# Proteins co-immunoprecipitated with the receptor Tom36 from crosslinked Trichomonas vaginalis hydrogenosomes

Tom36 (also called Homp36) is a tail-anchored outer membrane protein of Trichomonas vaginalis hydrogenosomes, the anaerobic mitochondria-related organelles of this parasite. It carries an Hsp20-like chaperone domain and a tetratricopeptide repeat domain, and it is thought to act as a receptor that binds preproteins destined for import. Hydrogenosomes from a strain expressing tagged Tom36 were crosslinked and pulled down with anti-HA antibody, and the eluates were compared with the same pull-down from wild-type hydrogenosomes.

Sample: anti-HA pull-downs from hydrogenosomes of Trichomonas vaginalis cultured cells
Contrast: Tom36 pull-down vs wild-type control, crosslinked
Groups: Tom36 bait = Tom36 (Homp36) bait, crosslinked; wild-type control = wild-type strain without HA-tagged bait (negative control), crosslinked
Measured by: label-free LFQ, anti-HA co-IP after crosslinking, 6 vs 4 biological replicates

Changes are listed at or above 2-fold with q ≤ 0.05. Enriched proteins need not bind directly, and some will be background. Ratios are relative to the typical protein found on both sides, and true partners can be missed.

Of 120 proteins compared, 20 were enriched.

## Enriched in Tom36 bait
CS domain-containing protein (TVAG_277930): 90×, 6/6 agree
peroxiredoxins, prx-1, prx-2, prx-3, putative (TVAG_455310): 44×, 6/6 agree
alkyl hydroperoxide reductase, subunit C, putative (TVAG_075420): 31×, 6/6 agree
ADP-ribosylation factor, arf, putative (TVAG_301220): 23×, 6/6 agree
Uncharacterized protein (TVAG_332970): 20×, 6/6 agree
peroxiredoxins, prx-1, prx-2, prx-3, putative (TVAG_114310): 6.2×, 6/6 agree
CS domain-containing protein (TVAG_137270): 5.1×, 6/6 agree
Peptidase dimerisation domain containing protein (TVAG_211490): 4.8×, 6/6 agree
ADP,ATP carrier protein, putative (TVAG_237680): 4.6×, 6/6 agree
Uncharacterized protein (TVAG_450220): 4.5×, 6/6 agree
Rab5, putative (TVAG_329350): 4.4×, 3/3 agree
Rab21, putative (TVAG_350580): 4.1×, 3/3 agree
Hydroxylamine reductase, putative (TVAG_336320): 4.1×, 6/6 agree
Rabx19 protein, putative (TVAG_079570): 3.4×, 6/6 agree
Uncharacterized protein (TVAG_026100): 3.4×, 6/6 agree
Clan MH, family M20, peptidase T-like metallopeptidase (TVAG_433790): 3.3×, 6/6 agree
Uncharacterized protein (TVAG_343040): 3.2×, 6/6 agree
Uncharacterized protein (TVAG_195900): 2.9×, 6/6 agree
Rab32, putative (TVAG_101260): 2.8×, 3/3 agree
AMP dependent ligase/synthetase, putative (TVAG_321010): 2.8×, 6/6 agree

The channel TvTom40-2 (TVAG_332970) and the second CS-domain receptor Tom46 (TVAG_137270) are enriched along with the bait, which supports Tom36 being part of the TOM complex. Several peroxiredoxins and an ARF GTPase are also strongly enriched, and several Rab GTPases more modestly. These are generally cytosolic, so they may be nonspecific or preprotein-related binders rather than stable subunits.